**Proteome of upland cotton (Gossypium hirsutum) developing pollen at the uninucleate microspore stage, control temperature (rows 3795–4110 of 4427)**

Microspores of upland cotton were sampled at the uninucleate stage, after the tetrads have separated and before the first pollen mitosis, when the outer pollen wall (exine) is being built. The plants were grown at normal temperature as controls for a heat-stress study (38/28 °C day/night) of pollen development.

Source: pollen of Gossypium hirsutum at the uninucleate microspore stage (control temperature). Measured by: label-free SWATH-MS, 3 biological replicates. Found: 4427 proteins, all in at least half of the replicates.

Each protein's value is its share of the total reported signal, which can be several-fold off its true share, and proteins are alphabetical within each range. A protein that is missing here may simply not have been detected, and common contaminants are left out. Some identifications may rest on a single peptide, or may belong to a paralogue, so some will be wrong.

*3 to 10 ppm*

| Gene or accession | Protein |
| --- | --- |
| A0A1U8HN51 |  |
| A0A1U8HWG7 |  |
| A0A1U8I727 |  |
| A0A1U8IGV5 |  |
| A0A1U8IHB1 |  |
| A0A1U8IR80 |  |
| A0A1U8IWK0 |  |
| A0A1U8IYM1 |  |
| A0A1U8IZY2 |  |
| A0A1U8JAP2 |  |
| A0A1U8JB06 |  |
| A0A1U8JFF5 |  |
| A0A1U8JHY6 |  |
| A0A1U8JPE6 |  |
| A0A1U8KBS6 |  |
| A0A1U8KL64 |  |
| A0A1U8L1X4 |  |
| A0A1U8L6B6 |  |
| A0A1U8L9B7 |  |
| A0A1U8LN82 |  |
| A0A1U8LPG5 |  |
| A0A1U8LRM5 |  |
| A0A1U8M937 |  |
| A0A1U8MBI1 |  |
| A0A1U8MQT6 |  |
| A0A1U8MTZ4 |  |
| A0A1U8N3E2 |  |
| A0A1U8N6H4 |  |
| A0A1U8NMT5 |  |
| A0A1U8NQY1 |  |
| A0A1U8NTK1 |  |
| A0A1U8NZF8 |  |
| A0A1U8P1T2 |  |
| A0A1U8PAX2 |  |
| A0A1U8PD27 |  |
| A0A1U8PIG6 |  |
| A0A1U8PP83 |  |
| A0A2U7S5E3 | non-specific serine/threonine protein kinase |
| A0A2U7S8R0 | non-specific serine/threonine protein kinase |
| CBP1 | Chlorophyll a-b binding protein, chloroplastic |
| COMT2 | Caffeic acid 3-O-methyltransferase |
| D9J066 | beta-ketoacyl-[acyl-carrier-protein] synthase I |
| GhPIP2;4 | Aquaporin PIP24 |
| GT12 | Trihelix transcription factor |
| LIM4 | LIM domain protein a |
| LOC107885944 | Heat shock cognate 70 kDa protein 2 |
| LOC107886227 | Omega-hydroxypalmitate O-feruloyl transferase |
| LOC107886278 | Ubiquitin-conjugating enzyme E2 variant 1A |
| LOC107886456 | Nuclear pore complex protein NUP54 |
| LOC107886462 | REF/SRPP-like protein At1g67360 |
| LOC107886614 | spermidine synthase |
| LOC107886784 | RNA polymerase II subunit B1 CTD phosphatase RPAP2 homolog |
| LOC107886997 | methylmalonate-semialdehyde dehydrogenase (CoA acylating) |
| LOC107887232 | Protein transport protein SEC23 |
| LOC107887362 | Probable leucine-rich repeat receptor-like protein kinase At1g35710 |
| LOC107888554 | CCR4-NOT transcription complex subunit 3 isoform X1 |
| LOC107888701 | Glyceraldehyde-3-phosphate dehydrogenase |
| LOC107889768 | Uncharacterized protein isoform X1 |
| LOC107890543 | fructokinase |
| LOC107890571 | Probable acyl-activating enzyme 6 |
| LOC107891320 | Calcium-transporting ATPase |
| LOC107891864 | type I protein arginine methyltransferase |
| LOC107891876 | Uncharacterized protein LOC107891876 |
| LOC107891924 | HECT-type E3 ubiquitin transferase |
| LOC107892936 | beta-ketoacyl-[acyl-carrier-protein] synthase I |
| LOC107893212 | Ankyrin-1 |
| LOC107893281 | Acyl-CoA-binding domain-containing protein 4 |
| LOC107893304 | Uncharacterized protein LOC107893304 |
| LOC107893364 | Subtilisin-like protease SBT1.8 |
| LOC107893401 | Histone deacetylase 2 isoform X1 |
| LOC107893417 | DNA replication licensing factor MCM5 |
| LOC107893468 | Transmembrane 9 superfamily member |
| LOC107893511 | GBF-interacting protein 1-like isoform X1 |
| LOC107894723 | Germin-like protein |
| LOC107895466 | asparagine--tRNA ligase |
| LOC107895672 | glucan endo-1,3-beta-D-glucosidase |
| LOC107896296 | Copper transport protein ATX1 |
| LOC107896482 | RNA-binding NOB1-like protein |
| LOC107897011 | 5'-nucleotidase SurE-like |
| LOC107898134 | Probable pectinesterase/pectinesterase inhibitor 21 isoform X1 |
| LOC107898351 | CBM20 domain-containing protein |
| LOC107898364 | Protein RALF-like 22 |
| LOC107898520 | Ras-related protein RABH1e |
| LOC107898886 | Alpha-galactosidase |
| LOC107898918 | Peroxidase |
| LOC107898942 | NADPH-protochlorophyllide oxidoreductase |
| LOC107899184 | Uncharacterized protein |
| LOC107899247 | signal-recognition-particle GTPase |
| LOC107899588 | Protein TIC 56, chloroplastic |
| LOC107899649 | V-type proton ATPase subunit G |
| LOC107899658 | Syntaxin-71 |
| LOC107899755 | Annexin |
| LOC107900253 | Aspartic proteinase 36 |
| LOC107900583 | Endoplasmic reticulum transmembrane protein |
| LOC107900724 | Clustered mitochondria protein homolog |
| LOC107900898 | Probable beta-D-xylosidase 7 |
| LOC107901113 | Beta-galactosidase |
| LOC107901333 | Synaptotagmin-5 |
| LOC107901718 | Trafficking protein particle complex subunit 13 isoform X1 |
| LOC107903170 | Uncharacterized protein |
| LOC107903402 | LOW QUALITY PROTEIN: proteasome activator subunit 4-like |
| LOC107903422 | DNA topoisomerase I |
| LOC107903554 | Norbelladine synthase |
| LOC107903622 | Protein VAC14 homolog |
| LOC107904364 | Large ribosomal subunit protein bL9c |
| LOC107905500 | Uncharacterized protein isoform X2 |
| LOC107905976 | Endoplasmic reticulum oxidoreductin-1-like |
| LOC107906321 | alpha-glucosidase |
| LOC107906466 | Pleiotropic drug resistance protein 1 |
| LOC107906781 | Coatomer subunit beta |
| LOC107906784 | Golgin subfamily A member 4 isoform X2 |
| LOC107907123 | mitogen-activated protein kinase kinase |
| LOC107907301 | Protein TIFY |
| LOC107908556 | Ras-related protein RABD1-like |
| LOC107908853 | NAD-dependent deacetylase sir2A |
| LOC107909000 | Armadillo-like repeats domain-containing protein |
| LOC107909511 | Small heat shock protein, chloroplastic |
| LOC107909584 | DnaJ homolog subfamily B member 1 |
| LOC107909673 | protein-serine/threonine phosphatase |
| LOC107909706 | Plant intracellular Ras-group-related LRR protein 3 |
| LOC107910145 | Protein SPIRAL1-like 1 |
| LOC107910228 | Protein CYPRO4 |
| LOC107910290 | Peroxidase |
| LOC107910478 | MA3 DOMAIN-CONTAINING TRANSLATION REGULATORY FACTOR 2 isoform X1 |
| LOC107911820 | chorismate mutase |
| LOC107911924 | Cytochrome P450 704C1 |
| LOC107912287 | Protein COP1 SUPPRESSOR 2 |
| LOC107912556 | Nuclear pore complex protein NUP62 |
| LOC107913447 | Tubulin-folding cofactor C |
| LOC107913636 | Peroxidase |
| LOC107913776 | DNA replication licensing factor MCM3 |
| LOC107913857 | GBF-interacting protein 1-like isoform X2 |
| LOC107914322 | Peroxidase |
| LOC107914362 | GLABRA2 expression modulator |
| LOC107914436 | Probable methyltransferase PMT24 |
| LOC107914585 | Uncharacterized protein isoform X3 |
| LOC107915282 | Nudix hydrolase 16, mitochondrial isoform X2 |
| LOC107915288 | Pectinesterase inhibitor domain-containing protein |
| LOC107915830 | TPR repeat-containing thioredoxin TTL1 |
| LOC107916225 | Flowering time control protein FCA isoform X1 |
| LOC107916297 | Germin-like protein |
| LOC107916604 | Serine-rich adhesin for platelets isoform X1 |
| LOC107916651 | 60S acidic ribosomal protein P1 |
| LOC107917980 | Prolyl endopeptidase |
| LOC107918132 | Endoplasmin homolog |
| LOC107918211 | Pre-mRNA-processing protein 40C isoform X2 |
| LOC107918370 | Protein disulfide-isomerase 5-3 |
| LOC107918407 | Uncharacterized protein |
| LOC107918501 | PsbP domain-containing protein 6, chloroplastic |
| LOC107918776 | Phosphoglycerate mutase family protein |
| LOC107919824 | Pentatricopeptide repeat-containing protein At4g38150 |
| LOC107919827 | Clathrin heavy chain |
| LOC107920143 | Zinc finger CCCH domain-containing protein 37 isoform X1 |
| LOC107920155 | Probable serine/threonine-protein phosphatase 2A regulatory subunit B'' subunit TON2 |
| LOC107920885 | cAMP-regulated phosphoprotein 19-related protein |
| LOC107921914 | Peroxidase |
| LOC107921975 | non-reducing end alpha-L-arabinofuranosidase |
| LOC107922041 | non-specific serine/threonine protein kinase |
| LOC107923128 | GDSL esterase/lipase At4g01130 |
| LOC107923369 | 60S acidic ribosomal protein P1 |
| LOC107923977 | Plant/T7A14-6 protein |
| LOC107924068 | Luminal-binding protein 5 |
| LOC107924275 | Thylakoid lumenal 17.9 kDa protein, chloroplastic isoform X2 |
| LOC107924471 | Pantothenate kinase 2 |
| LOC107924521 | Glutaminyl-peptide cyclotransferase isoform X1 |
| LOC107924529 | Protein KINESIN LIGHT CHAIN-RELATED 1 |
| LOC107925340 | LOW QUALITY PROTEIN: nifU-like protein 2, chloroplastic |
| LOC107925449 | Tunicamycin induced 1 |
| LOC107925926 | Non-specific lipid transfer protein GPI-anchored 6 |
| LOC107926414 | Pectinesterase |
| LOC107926824 | GRF1-interacting factor 1 isoform X1 |
| LOC107926839 | AT-hook motif nuclear-localized protein |
| LOC107926847 | Cytochrome c oxidase subunit 5C |
| LOC107926887 | Nodal modulator 1 |
| LOC107927123 | Probable polygalacturonase |
| LOC107927827 | Trafficking protein particle complex subunit 2-like protein |
| LOC107927943 | RNA-binding protein 39 |
| LOC107927947 | Coatomer subunit gamma |
| LOC107927959 | Alkaline/neutral invertase |
| LOC107928130 | Iron-sulfur cluster co-chaperone protein HscB, mitochondrial-like |
| LOC107928375 | Ribokinase |
| LOC107928893 | Protein CYPRO4 |
| LOC107929560 | Phosphatidylserine decarboxylase proenzyme 2 |
| LOC107930732 | Uncharacterized protein isoform X1 |
| LOC107930744 | Protein TONNEAU 1b |
| LOC107930954 | Probable calcium-binding protein CML27 |
| LOC107931337 | AT-hook motif nuclear-localized protein |
| LOC107932088 | 2-oxoglutarate-Fe(II) type oxidoreductase hxnY isoform X1 |
| LOC107932403 | Ubiquitin receptor RAD23 |
| LOC107932538 | Microtubule-associated protein RP/EB family member 1C |
| LOC107932612 | Photosystem II repair protein PSB27-H1, chloroplastic |
| LOC107932667 | Protein PAT1 homolog isoform X1 |
| LOC107932833 | Endoglucanase |
| LOC107932879 | Golgin candidate 1 isoform X2 |
| LOC107933094 | Enoyl-CoA delta isomerase 2, peroxisomal |
| LOC107933140 | Autophagy-related protein 101 |
| LOC107934089 | Protein transport protein sec16 |
| LOC107934682 | Protein transport protein Sec61 subunit alpha |
| LOC107934999 | inorganic diphosphatase |
| LOC107935074 | Transmembrane emp24 domain-containing protein p24delta3 |
| LOC107935376 | Beta-glucosidase 46 isoform X1 |
| LOC107935985 | Protein FATTY ACID EXPORT 3, chloroplastic isoform X1 |
| LOC107936127 | Uncharacterized protein |
| LOC107936146 | 60S ribosome subunit biogenesis protein NIP7 homolog |
| LOC107936958 | Peptidyl-prolyl cis-trans isomerase |
| LOC107937000 | Squalene synthase |
| LOC107937214 | Serine/threonine-protein phosphatase |
| LOC107937699 | N-terminal kinase-like protein isoform X3 |
| LOC107937771 | Clathrin light chain |
| LOC107937982 | DNA replication licensing factor MCM5 |
| LOC107938295 | Dynein beta chain, ciliary-like |
| LOC107938391 | Transcription initiation factor TFIID subunit 7 isoform X2 |
| LOC107939266 | Peroxidase |
| LOC107939312 | GDSL esterase/lipase At5g62930 isoform X2 |
| LOC107939360 | 26S proteasome non-ATPase regulatory subunit 1 homolog |
| LOC107940373 | Dynamin-related protein 4A |
| LOC107940649 | Ribonuclease 1 |
| LOC107941697 | CBM20 domain-containing protein |
| LOC107941978 | General transcription and DNA repair factor IIH subunit TFB1-1 |
| LOC107942875 | Zinc finger Ran-binding domain-containing protein 2 |
| LOC107942886 | UDP-arabinose 4-epimerase 1 |
| LOC107943730 | Phosphoinositide phosphatase SAC7 |
| LOC107943927 | Cytochrome c oxidase subunit 6b-1 |
| LOC107943995 | Aldehyde dehydrogenase |
| LOC107944078 | Cullin-4 |
| LOC107944807 | UBA domain-containing protein |
| LOC107945013 | Coatomer subunit alpha |
| LOC107945099 | SEC1 family transport protein SLY1 |
| LOC107945204 | 30-kDa cleavage and polyadenylation specificity factor 30 isoform X1 |
| LOC107945213 | ABC-type xenobiotic transporter |
| LOC107945219 | Glycine cleavage system H protein |
| LOC107945230 | Uncharacterized protein isoform X1 |
| LOC107945253 | Uncharacterized protein isoform X2 |
| LOC107945287 | allantoate deiminase |
| LOC107945474 | Uncharacterized protein |
| LOC107945662 | Pentatricopeptide repeat-containing protein At4g36680, mitochondrial |
| LOC107945811 | Fructose-bisphosphate aldolase |
| LOC107946002 | ATP-dependent Clp protease proteolytic subunit |
| LOC107946286 | HMG-Y-related protein A |
| LOC107946630 | Ribonuclease |
| LOC107946918 | Calcium uniporter protein 6, mitochondrial |
| LOC107946948 | MICOS complex subunit mic25a-like |
| LOC107947071 | Translation initiation factor IF-1, chloroplastic |
| LOC107947203 | Vacuolar protein sorting-associated protein 26A |
| LOC107947204 | Molybdate-anion transporter |
| LOC107947241 | Protein DEFECTIVE IN MERISTEM SILENCING 3 isoform X2 |
| LOC107947482 | Malate dehydrogenase |
| LOC107948269 | Ran-binding protein 1 homolog a |
| LOC107948371 | Translin |
| LOC107948540 | AP-1 complex subunit gamma |
| LOC107948575 | Gamma-tubulin complex component 3 |
| LOC107948798 | Arogenate dehydratase |
| LOC107948935 | Histone acetyltransferase KAT6A |
| LOC107949128 | Uncharacterized protein |
| LOC107949186 | Beta-xylosidase/alpha-L-arabinofuranosidase 2 |
| LOC107949352 | Pollen allergen Sal k 5.0101 |
| LOC107949754 | non-specific serine/threonine protein kinase |
| LOC107949792 | PLASMODESMATA CALLOSE-BINDING PROTEIN 2 |
| LOC107950355 | Cytochrome b5 |
| LOC107950365 | 60S acidic ribosomal protein P0 |
| LOC107950517 | Thylakoid lumenal 19 kDa protein, chloroplastic |
| LOC107950632 | carotenoid 9,10-dioxygenase |
| LOC107950658 | Mediator of RNA polymerase II transcription subunit 26 |
| LOC107950662 | Protein ROOT HAIR DEFECTIVE 3 homolog |
| LOC107950672 | ATP synthase subunit g, mitochondrial-like |
| LOC107950992 | RNA polymerase II degradation factor 1 |
| LOC107951282 | Uncharacterized protein isoform X1 |
| LOC107951356 | Late embryogenesis abundant protein LEA-2 subgroup domain-containing protein |
| LOC107952038 | Aspartic proteinase Asp1 |
| LOC107952710 | 40S ribosomal protein S8 |
| LOC107952725 | Mitochondrial import receptor subunit TOM9-2 |
| LOC107953195 | Histone H2A |
| LOC107953382 | Scopoletin glucosyltransferase |
| LOC107953509 | Chlorophyll a-b binding protein, chloroplastic |
| LOC107953604 | 4a-hydroxytetrahydrobiopterin dehydratase |
| LOC107953666 | 40S ribosomal protein S20-2 |
| LOC107953790 | Nucleoid-associated protein At4g30620, chloroplastic |
| LOC107953939 | Protein DJ-1 homolog D |
| LOC107954353 | protein disulfide-isomerase |
| LOC107954729 | Elongation factor Ts, mitochondrial |
| LOC107954744 | Chlorophyll a-b binding protein, chloroplastic |
| LOC107954999 | Glucose-1-phosphate adenylyltransferase |
| LOC107955045 | Eukaryotic translation initiation factor 4C |
| LOC107955298 | Epidermal growth factor receptor substrate 15-like 1 |
| LOC107955733 | Fimbrin-5 isoform X1 |
| LOC107957157 | Protein TONNEAU 1a |
| LOC107957263 | Methyltransferase |
| LOC107957362 | Coiled-coil domain-containing protein 12 |
| LOC107957476 | non-specific serine/threonine protein kinase |
| LOC107958261 | Uncharacterized protein LOC107958261 |
| LOC107958575 | aldehyde dehydrogenase (NAD(+)) |
| LOC107958738 | 60S ribosomal protein L31 isoform X2 |
| LOC107958823 | Suppressor of mec-8 and unc-52 protein homolog 2 |
| LOC107958848 | 40S ribosomal protein S3-3 |
| LOC107959271 | Biogenesis of lysosome-related organelles complex 1 subunit 7 |
| LOC107959555 | IST1 homolog |
| LOC107959747 | ABC transporter B family member 27 |
| LOC107959842 | TOG domain-containing protein |
| LOC107959846 | 2-methylene-furan-3-one reductase-like |
| LOC107959900 | ABC transporter G family member 6 |
| LOC107960338 | 26S proteasome non-ATPase regulatory subunit 1 homolog |
| LOC107960610 | Agglutinin domain-containing protein |
| LOC107960758 | Protein STRUBBELIG-RECEPTOR FAMILY 5 |
| LOC107961761 | Fasciclin-like arabinogalactan protein 3 |
| LOC107961874 | Pectate lyase |
| LOC107961912 | F-actin-capping protein subunit alpha |
| LOC107961981 | N6-mAMP deaminase isoform X1 |
| LOC107962112 | DNA-directed RNA polymerases IV and V subunit 4 |
| LOC107962618 | Methyltransferase FkbM domain-containing protein |
| LOC107963369 | Tubulin-specific chaperone A |
| LOC121202994 | PB1 domain-containing protein |
| PME2 | Pectinesterase |
| psaA | Photosystem I P700 chlorophyll a apoprotein A1 |
| psbD | Photosystem II D2 protein |
| psbE | Cytochrome b559 subunit alpha |
| ycf3 | Photosystem I assembly protein Ycf3 |